## Amidohydrolase-related domain-containing protein (DPYSL3), Felis catus

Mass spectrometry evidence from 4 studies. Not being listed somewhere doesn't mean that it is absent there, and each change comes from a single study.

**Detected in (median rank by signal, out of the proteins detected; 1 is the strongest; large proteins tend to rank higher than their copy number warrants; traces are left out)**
- brain	no. 72 of 1300 (1 study)
- renal medulla	no. 280 of 2400 (1 study)
- renal cortex	no. 310 of 2600 (1 study)
- oocytes	no. 690 of 3200 (1 study)
- connective tissue	no. 590 of 1800 (1 study)
- skeletal muscle	no. 1100 of 2100 (1 study)